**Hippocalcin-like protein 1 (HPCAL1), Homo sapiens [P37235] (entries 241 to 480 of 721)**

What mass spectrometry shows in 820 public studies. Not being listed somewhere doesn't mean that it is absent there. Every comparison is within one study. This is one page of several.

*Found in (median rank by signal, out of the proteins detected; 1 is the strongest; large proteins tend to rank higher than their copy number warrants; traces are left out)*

• frontal lobe; rank 1200 of 3000 (1 study)
• PC-3 and PC-3M cells; rank 1100 of 2600 (1 study)
• A431/CCKBR cells; rank 1300 of 3500 (1 study)
• breast tumor; rank 1400 of 4100 (3 studies, 880 to 2100)
• activated CD4+ T cells; rank 1300 of 3400 (1 study)
• meninges; rank 1200 of 2800 (2 studies, 480 to 1900)
• RERF-LC-KJ cells; rank 1300 of 3300 (1 study)
• breast; rank 1800 of 6600 (2 studies, 1400 to 2300)
• A431 cells; rank 2000 of 8000 (2 studies, 900 to 3100)
• H460 cells; rank 1800 of 6500 (1 study)
• SW620 cells; rank 1800 of 6700 (4 studies, 1200 to 2300)
• U-937 cells; rank 1700 of 5800 (5 studies, 850 to 4400)
• liver metastasis; rank 1900 of 7000 (1 study)
• endometrium; rank 1400 of 4000 (1 study)
• trophectoderm stem cells; rank 1200 of 3000 (1 study)
• myocardium; rank 1800 of 6000 (1 study)
• hippocampal graft (Homo sapiens with Mus musculus); rank 2000 of 7600 (1 study)
• OCI-AML5 cells; rank 1800 of 5900 (1 study)
• THP-1 cells; rank 1700 of 5100 (13 studies, middle half 1000 to 2500)
• HPNE cells; rank 1600 of 4900 (1 study)
• iPSC-derived midbrain dopaminergic neurons; rank 1900 of 6800 (2 studies, 1200 to 2600)
• BT-474 cells; rank 1800 of 6100 (3 studies, 1300 to 2800)
• pancreas; rank 1800 of 6300 (2 studies, 1800 to 1900)
• KG-1 cells; rank 1800 of 6000 (1 study)
• blood neutrophils; rank 1500 of 4000 (7 studies, 960 to 2400)
• hippocampus; rank 1300 of 3300 (2 studies, 1100 to 1600)
• dermal fibroblasts; rank 1700 of 5400 (6 studies, 840 to 3200)
• cytotrophoblast progenitor cells; rank 1300 of 2900 (1 study)
• subcutaneous adipose tissue; rank 1500 of 3900 (3 studies, 1100 to 2400)
• PNT1A cells; rank 1700 of 5300 (1 study)
• HCT-15 cells; rank 1800 of 5900 (2 studies, 390 to 3200)
• perirhinal cortex; rank 1700 of 4900 (1 study)
• monocytes; rank 1200 of 2600 (2 studies, 910 to 1500)
• Hs 766T cells; rank 1200 of 2700 (1 study)
• urothelial tumoroids; rank 1500 of 3800 (1 study)
• surgical drain fluid; rank 980 of 1700 (1 study)
• acute myeloid leukemia cells; rank 1600 of 4300 (1 study)
• exocrine pancreas parenchyma; rank 1900 of 5900 (1 study)
• iris; rank 1300 of 2800 (1 study)
• UM-UC-3 cells; rank 1600 of 4100 (2 studies, 1300 to 1800)
• peripheral blood leukocytes; rank 1600 of 4100 (1 study)
• prostate cancer cells; rank 2100 of 7100 (3 studies, 240 to 2400)
• prostate cancer organoids; rank 2100 of 7100 (1 study)
• lung microvascular endothelial cells; rank 1700 of 4600 (1 study)
• LX-2 cells; rank 2100 of 7300 (2 studies, 1900 to 2400)
• THP-1 cells (Homo sapiens with Semliki Forest virus); rank 1700 of 4900 (1 study)
• colorectal tumor; rank 1800 of 5100 (4 studies, 1500 to 2000)
• bone marrow plasma cells; rank 1600 of 3900 (1 study)
• peripheral blood leukemia cells; rank 1900 of 5600 (2 studies, 1500 to 2200)
• KG-1a cells; rank 2000 of 6000 (1 study)
• SIG-M5 cells; rank 1900 of 5800 (1 study)
• CD8+ T cells; rank 1300 of 2500 (2 studies, 1200 to 1400)
• exocrine pancreas; rank 1900 of 5800 (2 studies, 780 to 3100)
• LS1034 cells; rank 2300 of 7900 (1 study)
• HEL92.1.7 cells; rank 1900 of 5800 (1 study)
• 22Rv1 cells; rank 1900 of 5600 (4 studies, 1200 to 2300)
• LPS141 cells; rank 2100 of 6600 (1 study)
• T cells; rank 1600 of 4200 (2 studies, 1600 to 1700)
• DLD-1 cells; rank 2400 of 8900 (3 studies, 1500 to 4000)
• PL-21 cells; rank 1900 of 5700 (1 study)
• A549 cells (Homo sapiens with Human adenovirus C serotype 5); rank 1900 of 5600 (1 study)
• Hs 578T cells; rank 1900 of 5600 (2 studies, 720 to 3200)
• colon organoids; rank 1800 of 4800 (2 studies, 1400 to 2200)
• Kasumi-1 cells; rank 1900 of 5200 (2 studies, 1600 to 2200)
• OCI-AML3 cells; rank 1700 of 4300 (3 studies, 1500 to 2100)
• GSC456 glioblastoma stem cells; rank 2200 of 7000 (1 study)
• HMy2.C1R cells; rank 2300 of 7700 (1 study)
• CD4+CCR6+ T cells; rank 1900 of 5000 (1 study)
• visceral adipose tissue; rank 1300 of 2400 (2 studies, 1200 to 1300)
• tumor pericytes; rank 2000 of 5600 (1 study)
• SK-BR-3 cells; rank 2000 of 5700 (2 studies, 1700 to 2300)
• Huh1 cells; rank 2000 of 5900 (2 studies, 1900 to 2200)
• MCF-7 cells; rank 2200 of 6600 (17 studies, middle half 1700 to 2500)
• adipose-derived stem cells; rank 1500 of 3100 (1 study)
• UMRC-2 cells; rank 1300 of 2400 (1 study)
• THP-1 macrophages (Homo sapiens with Vaccinia virus); rank 2300 of 7200 (1 study)
• MAST109 cells; rank 2500 of 8700 (1 study)
• anus; rank 1400 of 2600 (1 study)
• dentate gyrus; rank 1900 of 4900 (1 study)
• EOL-1 cells; rank 2100 of 5900 (1 study)
• HPAC cells; rank 1300 of 2400 (1 study)
• iPSC-derived neuronal cells; rank 2400 of 7600 (1 study)
• aortic smooth muscle cells; rank 2000 of 5300 (1 study)
• placenta; rank 1400 of 2500 (1 study)
• MEL202 R625G-DEG cells; rank 2500 of 7900 (1 study)
• SK-MEL-239 cells; rank 1900 of 4700 (1 study)
• entorhinal cortex; rank 1900 of 4800 (1 study)
• nasal mucosa; rank 1800 of 4000 (1 study)
• cultured breast cell line; rank 2400 of 6900 (1 study)
• melanoma; rank 2400 of 7300 (3 studies, 2200 to 2600)
• colon; rank 1900 of 4400 (7 studies, 540 to 3000)
• mitral valve; rank 1500 of 3000 (1 study)
• patient-derived tumoroids; rank 2300 of 6600 (1 study)
• Jurkat cells; rank 2400 of 7100 (10 studies, middle half 2000 to 2800)
• SEM cells; rank 2600 of 8100 (1 study)
• LM2 cells; rank 2400 of 7400 (1 study)
• kidney; rank 1600 of 3200 (7 studies, 1200 to 2200)
• carotid atherosclerotic plaque; rank 1900 of 4400 (1 study)
• kidney cortex; rank 2000 of 4600 (2 studies, 1900 to 2000)
• HFFF-TERT fibroblasts (Homo sapiens with human cytomegalovirus); rank 2200 of 5800 (1 study)
• thyroid gland; rank 1900 of 4100 (2 studies, 1800 to 1900)
• stratum corneum; rank 1700 of 3500 (1 study)
• neural progenitor cells; rank 1800 of 4000 (4 studies, 700 to 2900)
• OECM-1 cells; rank 2400 of 6700 (1 study)
• cervical squamous cell carcinoma cells; rank 2300 of 6300 (1 study)
• OKF6/TERT1 cells; rank 1900 of 4100 (1 study)
• MDA-MB-468 cells; rank 2400 of 6700 (3 studies, 2000 to 2800)
• endothelial cells; rank 1900 of 4300 (1 study)
• skin; rank 1900 of 4100 (6 studies, 1200 to 2800)
• CD34+ bone marrow cells; rank 1900 of 4100 (1 study)
• T2 cells; rank 2000 of 4700 (1 study)
• pancreatic stroma; rank 2200 of 5300 (1 study)
• HaCaT cells; rank 2700 of 8400 (3 studies, 2100 to 3600)
• A549 cells (Homo sapiens with Severe acute respiratory syndrome coronavirus 2); rank 2100 of 5200 (2 studies, 1300 to 3000)
• HepG2 cells; rank 2600 of 7800 (12 studies, middle half 2300 to 3200)
• MKL-1 cells (Homo sapiens with Merkel cell polyomavirus); rank 1900 of 3900 (1 study)
• diffuse intrinsic pontine glioma cells; rank 1700 of 3300 (1 study)
• LS180 cells; rank 3100 of 11000 (1 study)
• Calu-3 cells; rank 2600 of 7400 (2 studies, 2400 to 2800)
• pleura; rank 2300 of 5500 (1 study)
• blood; rank 1800 of 3400 (1 study)
• mesenchymal stem cells; rank 2400 of 6300 (3 studies, 1500 to 3200)
• placenta barrier model; rank 2500 of 7000 (1 study)
• hESC-derived organoids; rank 2600 of 7200 (1 study)
• meibomian gland carcinoma cells; rank 1900 of 3800 (1 study)
• Tig120 fibroblasts; rank 1800 of 3500 (1 study)
• testis; rank 1400 of 2000 (1 study)
• gingival crevicular fluid (Homo sapiens with microbial community); rank 1500 of 2500 (1 study)
• OVCAR-3 cells; rank 2900 of 8700 (2 studies, 2800 to 3000)
• liver; rank 2200 of 4900 (15 studies, middle half 1900 to 2700)
• stem cell-derived cardiomyocyte aggregates; rank 2000 of 4000 (1 study)
• MCF7-TR cells; rank 1800 of 3100 (1 study)
• foreskin fibroblasts; rank 1600 of 2600 (1 study)
• head and neck squamous cell carcinoma tumor; rank 3000 of 9200 (1 study)
• AML blasts; rank 2400 of 5800 (2 studies, 1800 to 3000)
• sputum; rank 1600 of 2600 (1 study)
• internal thoracic artery endothelial cells; rank 1800 of 3000 (1 study)
• bone marrow mesenchymal stem cells; rank 2400 of 5500 (2 studies, 2300 to 2500)
• U251 cells; rank 2600 of 6600 (2 studies, 900 to 4300)
• A549 cells (Homo sapiens with Simian adenovirus Y25 with Severe acute respiratory syndrome coronavirus 2); rank 2600 of 6400 (1 study)
• SK-OV-3 cells; rank 2000 of 3900 (2 studies, 1500 to 2500)
• Calu-3 cells (Homo sapiens with Severe acute respiratory syndrome coronavirus 2); rank 2800 of 7400 (4 studies, 2100 to 4200)
• LNCaP cells; rank 2600 of 6600 (3 studies, 2100 to 3700)
• UT-7 cells; rank 2500 of 5900 (1 study)
• AGS cells; rank 2300 of 5300 (3 studies, 2300 to 3300)
• uterine fluid; rank 1600 of 2400 (1 study)
• CD8+ T cell clones; rank 1700 of 2800 (1 study)
• Ramos cells; rank 2100 of 4200 (1 study)
• bladder cancer cell lines; rank 2300 of 4900 (1 study)
• osteoblasts; rank 2800 of 7100 (1 study)
• iPSC-derived astrocytes; rank 2600 of 6100 (2 studies, 1600 to 3500)
• neutrophils; rank 1800 of 2900 (3 studies, 380 to 1900)
• HL-60 cells; rank 2500 of 5500 (2 studies, 2100 to 2900)
• ABC-1 cells; rank 1900 of 3300 (1 study)
• fibroblasts; rank 2700 of 6800 (5 studies, 930 to 3600)
• prostate; rank 2300 of 4700 (2 studies, 1800 to 2800)
• CaOV3 cells; rank 2400 of 5000 (1 study)
• sonicate fluid; rank 1700 of 2700 (1 study)
• right ventricle myocardium; rank 1700 of 2600 (1 study)
• tumor; rank 2600 of 6200 (1 study)
• HEL cells; rank 2500 of 5500 (1 study)
• K029A cells; rank 2800 of 6600 (1 study)
• heart left ventricle; rank 2500 of 5600 (2 studies, 1600 to 3500)
• Caco-2 cells (Homo sapiens with Severe acute respiratory syndrome coronavirus 2); rank 2700 of 6300 (2 studies, 1600 to 3800)
• BT-549 cells; rank 2500 of 5200 (2 studies, 2200 to 2700)
• colorectal adenoma; rank 2500 of 5200 (2 studies, 1900 to 3100)
• HFFF2 cells; rank 2800 of 6700 (1 study)
• SW48 cells; rank 2000 of 3400 (1 study)
• OCI-AML2 cells; rank 2500 of 5200 (2 studies, 2100 to 3000)
• articular chondrocytes; rank 3000 of 7200 (1 study)
• NALM-6 cells; rank 3200 of 8100 (1 study)
• Mast97 cells; rank 3300 of 8700 (1 study)
• DKFZ-BT40 cells; rank 2700 of 5600 (1 study)
• N/TERT-1 keratinocytes; rank 2900 of 6900 (1 study)
• colon mucosa; rank 2000 of 3300 (3 studies, 1200 to 2100)
• left ventricle; rank 2500 of 5000 (3 studies, 2200 to 2600)
• olfactory neuroepithelial cells; rank 1900 of 2900 (1 study)
• HAP1 cells; rank 3000 of 7100 (8 studies, middle half 2600 to 3700)
• OVSAHO cells; rank 2500 of 5000 (1 study)
• HEK293 cells; rank 3100 of 7300 (18 studies, middle half 2600 to 3800)
• right atrial appendage; rank 2300 of 3900 (1 study)
• low-grade serous ovarian carcinoma cell lines; rank 2700 of 5500 (1 study)
• U2OS cells; rank 3200 of 7500 (8 studies, middle half 2800 to 4000)
• BT40 cells; rank 2500 of 4600 (1 study)
• pelvis; rank 2700 of 5400 (1 study)
• primary hepatocytes; rank 2700 of 5400 (2 studies, 1700 to 3700)
• coronary artery smooth muscle cells; rank 2300 of 3800 (1 study)
• HBEC3-KT cells; rank 2500 of 4600 (1 study)
• differentiated neural progenitor cells; rank 2900 of 5900 (1 study)
• 3D bone model; rank 2200 of 3300 (1 study)
• HD-MB03 cells; rank 2400 of 4300 (2 studies, 1800 to 3100)
• sperm; rank 3100 of 6800 (2 studies, 2600 to 3500)
• rectal cancer; rank 2400 of 4000 (1 study)
• CD34+ hematopoietic stem/progenitor cells; rank 3100 of 7000 (1 study)
• choroid plexus organoids; rank 3000 of 6300 (1 study)
• left atrium; rank 2800 of 5300 (1 study)
• telencephalic organoids; rank 2900 of 5900 (1 study)
• OE19 cells; rank 2200 of 3200 (1 study)
• hepatocyte spheroids; rank 2100 of 3200 (1 study)
• HGEK-16 gingival keratinocytes (Homo sapiens with Aggregatibacter aphrophilus); rank 2200 of 3300 (1 study)
• SNU-423 cells; rank 3100 of 6600 (1 study)
• bronchoalveolar lavage fluid; rank 2600 of 4600 (1 study)
• KM12 cells; rank 3200 of 6700 (1 study)
• NBL-S cells; rank 2400 of 3900 (1 study)
• right atrium; rank 2800 of 5200 (2 studies)
• T47D cells; rank 2300 of 3600 (5 studies, 1200 to 3800)
• pancreatic neuroendocrine neoplasm; rank 3200 of 7000 (1 study)
• Huh7 cells; rank 3300 of 7400 (9 studies, middle half 1800 to 3500)
• neurons; rank 2900 of 5800 (1 study)
• mesangial cells; rank 3200 of 6800 (1 study)
• naive pluripotent stem cells; rank 2600 of 4300 (1 study)
• iPSC-derived endothelial cells; rank 3200 of 6700 (1 study)
• OVCAR-8 cells; rank 3000 of 6000 (1 study)
• OMM2.3 cells; rank 2300 of 3300 (1 study)
• SD-1 cells; rank 3000 of 5700 (1 study)
• bronchial epithelial cells (Homo sapiens with Severe acute respiratory syndrome coronavirus 2); rank 2900 of 5400 (1 study)
• Huh7 cells (Homo sapiens with Severe acute respiratory syndrome coronavirus 2); rank 3500 of 7600 (1 study)
• vertebra; rank 3000 of 5700 (1 study)
• RS4;11 cells; rank 3100 of 5800 (1 study)
• HEK293T cells; rank 3400 of 7200 (19 studies, middle half 2800 to 4100)
• renal proximal tubular epithelial cells (Homo sapiens with BK polyomavirus); rank 3500 of 7500 (1 study)
• CD4+ CAR-T cells; rank 2900 of 5100 (1 study)
• synovial membrane; rank 3400 of 7000 (1 study)
• KM12SM cells; rank 3300 of 6700 (1 study)
• lentoid bodies; rank 3800 of 8700 (1 study)
• skull; rank 2900 of 5100 (1 study)
• bronchial epithelial cells (Homo sapiens with Severe acute respiratory syndrome-related coronavirus); rank 3000 of 5400 (1 study)
• fibroblasts (Homo sapiens with Murine respirovirus); rank 3600 of 7300 (1 study)
• renal proximal tubular epithelial cells; rank 3600 of 7500 (1 study)
• double-positive cells; rank 3200 of 5800 (1 study)
• bronchial epithelial cells; rank 3100 of 5500 (1 study)
• Flp-In 293 cells; rank 3700 of 7700 (1 study)
• giant cell tumor of bone cells; rank 3600 of 7000 (1 study)
• IGROV1 cells; rank 3100 of 5200 (1 study)
• C-28/I2 cells; rank 2600 of 3800 (1 study)
• pancreatic duct-like organoids; rank 3000 of 5000 (2 studies, 2000 to 4000)
• granulosa cells; rank 3100 of 5200 (2 studies, 2800 to 3400)
• T-ALL cells; rank 3700 of 7500 (1 study)
• cancer cell lines; rank 3500 of 6600 (1 study)
• skin fibroblasts; rank 2900 of 4500 (5 studies, 1100 to 4000)